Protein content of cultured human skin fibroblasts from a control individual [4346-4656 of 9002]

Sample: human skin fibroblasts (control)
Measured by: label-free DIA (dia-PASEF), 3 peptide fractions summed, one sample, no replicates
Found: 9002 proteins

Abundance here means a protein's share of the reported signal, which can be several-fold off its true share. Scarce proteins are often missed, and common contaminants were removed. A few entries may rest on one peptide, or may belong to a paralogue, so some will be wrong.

rank	gene	amount (ppm)
4346	PHF1	7
4347	YARS2	7
4348	ITGA6	7
4349	PPIP5K2	7
4350	MRPL2	7
4351	CENPB	7
4352	CPEB2	7
4353	AP5Z1	7
4354	NAAA	7
4355	CFAP161	7
4356	BRAP	7
4357	CASKIN2	7
4358	DPH1	7
4359	MRPL10	7
4360	PTPN21	7
4361	TBC1D5	7
4362	LAMA2	7
4363	ZNF593	7
4364	PSG1	7
4365	UCKL1	7
4366	HDAC1	7
4367	VPS9D1	7
4368	GFM1	7
4369	SLFN5	7
4370	PARP12	7
4371	NUDT16	7
4372	DUS3L	7
4373	CASP7	7
4374	NIFK	7
4375	NCK2	7
4376	TACC3	6.9
4377	NXF1	6.9
4378	SVIL	6.9
4379	ATG9A	6.9
4380	MTA2	6.9
4381	CHD3	6.9
4382	GATB	6.9
4383	RPS6KC1	6.9
4384	C3	6.9
4385	DPY19L4	6.9
4386	SIPA1L3	6.9
4387	PTCD2	6.9
4388	EFEMP1	6.9
4389	NISCH	6.9
4390	TKFC	6.9
4391	XPOT	6.9
4392	SS18	6.9
4393	KDM1A	6.9
4394	FDX2	6.9
4395	INPP4A	6.9
4396	RAB4B	6.9
4397	BRD8	6.8
4398	PLSCR4	6.8
4399	PITPNC1	6.8
4400	UTP11	6.8
4401	IRF1	6.8
4402	LARS2	6.8
4403	FBXL20	6.8
4404	HAUS8	6.8
4405	ATG101	6.8
4406	RNF20	6.8
4407	WDR59	6.8
4408	PRCC	6.8
4409	C1orf174	6.8
4410	SAMD1	6.8
4411	MAPK8	6.8
4412	KIAA1549L	6.8
4413	TASOR	6.8
4414	CCM2	6.8
4415	PIGT	6.8
4416	RPN2	6.8
4417	ASAP2	6.8
4418	SPCS3	6.8
4419	WDR12	6.8
4420	NBN	6.8
4421	TRAF6	6.7
4422	HK2	6.7
4423	GNE	6.7
4424	XPO7	6.7
4425	SEC14L2	6.7
4426	EEF1AKMT2	6.7
4427	COX16	6.7
4428	ARL8B	6.7
4429	TTC7B	6.7
4430	MTLN	6.7
4431	STARD5	6.7
4432	PLEKHA5	6.7
4433	UBE2A	6.7
4434	ARAF	6.7
4435	TCTN3	6.7
4436	ACD	6.7
4437	SV2C	6.7
4438	WBP2	6.7
4439	GAK	6.7
4440	TPD52L1	6.7
4441	FARP2	6.7
4442	TPST2	6.7
4443	TRABD	6.7
4444	METTL13	6.7
4445	COMP	6.7
4446	SSH1	6.7
4447	PLPP6	6.7
4448	DDX10	6.7
4449	DECR2	6.7
4450	MEPCE	6.6
4451	Mgu	6.6
4452	PNPLA8	6.6
4453	DNAL4	6.6
4454	BBX	6.6
4455	POLR2B	6.6
4456	DERL1	6.6
4457	SLC35E1	6.6
4458	STARD7	6.6
4459	MTMR2	6.6
4460	HARS2	6.6
4461	EPHB3	6.6
4462	RNF185	6.6
4463	TSC22D3	6.6
4464	TRIM59/IFT80	6.6
4465	POLR3F	6.6
4466	SCAF8	6.6
4467	CHD1	6.6
4468	ZMAT2	6.6
4469	CRYZL1	6.6
4470	IFT74	6.6
4471	HDAC2	6.6
4472	RPA3	6.6
4473	MED15	6.6
4474	NID2	6.6
4475	TOMM40	6.6
4476	SEMA5A	6.6
4477	TPCN1	6.6
4478	ATP6V1D	6.6
4479	JAM2	6.6
4480	ATP8B1	6.6
4481	ACBD5	6.6
4482	GLYR1	6.6
4483	HS2ST1	6.6
4484	DNMBP	6.6
4485	FSAF1	6.6
4486	FRMD8	6.6
4487	SAP30BP	6.5
4488	SMG5	6.5
4489	VRK1	6.5
4490	GABARAP	6.5
4491	MBLAC1	6.5
4492	IFITM1	6.5
4493	NDUFAF4	6.5
4494	NHLRC3	6.5
4495	VMA22	6.5
4496	KIFAP3	6.5
4497	DMXL2	6.5
4498	SLC12A9	6.5
4499	GINS3	6.5
4500	UBASH3B	6.5
4501	AMOTL1	6.5
4502	GID8	6.5
4503	ADAMTS1	6.5
4504	POLD3	6.5
4505	IMPACT	6.5
4506	TCEA2	6.5
4507	PKN1	6.5
4508	DGKQ	6.5
4509	POGZ	6.5
4510	WDTC1	6.5
4511	MED30	6.5
4512	NSL1	6.5
4513	PIH1D1	6.5
4514	FZD6	6.5
4515	ACAD8	6.5
4516	KCNMA1	6.5
4517	UPF3A	6.4
4518	AARS2	6.4
4519	TRMT2A	6.4
4520	DUS2	6.4
4521	LIMS3	6.4
4522	MTR	6.4
4523	MBTPS2	6.4
4524	CDA	6.4
4525	CFAP97	6.4
4526	DIP2C	6.4
4527	DIRAS1	6.4
4528	ODF2	6.4
4529	PCBP3	6.4
4530	CDK5	6.4
4531	BTN2A1	6.4
4532	UBAP2	6.4
4533	DIS3L2	6.4
4534	PLA2G15	6.4
4535	ANKS1A	6.4
4536	FECH	6.4
4537	TARBP2	6.4
4538	RNF123	6.4
4539	HMGN5	6.4
4540	GLI3	6.4
4541	ELF1	6.4
4542	TBC1D9B	6.4
4543	CANT1	6.4
4544	ABT1	6.3
4545	GULP1	6.3
4546	RAB33B	6.3
4547	WDR19	6.3
4548	SIKE1	6.3
4549	KIRREL3	6.3
4550	MAST2	6.3
4551	FGFRL1	6.3
4552	CMTM7	6.3
4553	CLN5	6.3
4554	GPD2	6.3
4555	STAT5A	6.3
4556	HMGCS1	6.3
4557	GHDC	6.3
4558	MRPL12	6.3
4559	CYRIB	6.3
4560	DCBLD1	6.3
4561	RTF2	6.3
4562	NFS1	6.3
4563	ANGPTL2	6.3
4564	TOM1L1	6.3
4565	MRM3	6.3
4566	SREK1IP1	6.3
4567	TRIM5	6.3
4568	EVI5L	6.3
4569	FBXO9	6.3
4570	TMCO1	6.3
4571	PCDHGC3	6.3
4572	LTV1	6.3
4573	NCKAP5L	6.3
4574	PCDHGB7	6.3
4575	PPAT	6.3
4576	REXO4	6.3
4577	CSTF2T	6.2
4578	CHEK1	6.2
4579	NADSYN1	6.2
4580	TRAFD1	6.2
4581	DPY19L3	6.2
4582	DHX57	6.2
4583	NAA25	6.2
4584	NAB2	6.2
4585	CUL5	6.2
4586	SCARB2	6.2
4587	ERCC6L	6.2
4588	SEH1L	6.2
4589	FAR1	6.2
4590	EPM2AIP1	6.2
4591	PLEKHA3	6.2
4592	ATMIN	6.2
4593	ERCC2	6.2
4594	CKS1B	6.2
4595	PARS2	6.2
4596	SNX19	6.2
4597	HDAC6	6.2
4598	ERAP1	6.2
4599	CHCHD5	6.2
4600	RANBP9	6.2
4601	RABEP2	6.2
4602	CEP290	6.2
4603	KHDC4	6.2
4604	SP110	6.2
4605	CHST3	6.2
4606	VPS18	6.2
4607	CAB39L	6.2
4608	CLSTN1	6.2
4609	PRKAB2	6.2
4610	MLST8	6.2
4611	AFF4	6.2
4612	BECN1	6.1
4613	THUMPD3	6.1
4614	PAMR1	6.1
4615	PITPNM1	6.1
4616	CDKN2AIPNL	6.1
4617	NCS1	6.1
4618	NOTCH2	6.1
4619	FTO	6.1
4620	KLC2	6.1
4621	INIP	6.1
4622	ENO3	6.1
4623	TNXB	6.1
4624	FNBP4	6.1
4625	RRM1	6.1
4626	ARK2N	6.1
4627	CUL7	6.1
4628	MAN2A2	6.1
4629	BCR	6.1
4630	STX6	6.1
4631	SNX8	6.1
4632	CUL4A	6.1
4633	CCDC9	6.1
4634	TNFRSF12A	6.1
4635	KCTD18	6.1
4636	DPH2	6.1
4637	HAUS3	6.1
4638	TFB2M	6.1
4639	ING2	6.1
4640	ISY1	6.1
4641	TNRC6B	6.1
4642	TAX1BP1	6.1
4643	FAM234A	6
4644	NMD3	6
4645	NKAP	6
4646	SPNS1	6
4647	TMCO3	6
4648	HACD2	6
4649	YIPF6	6
4650	ITGBL1	6
4651	XPO4	6
4652	GRK2	6
4653	BBS2	6
4654	USF1	6
4655	NOL8	6
4656	LARP1B	6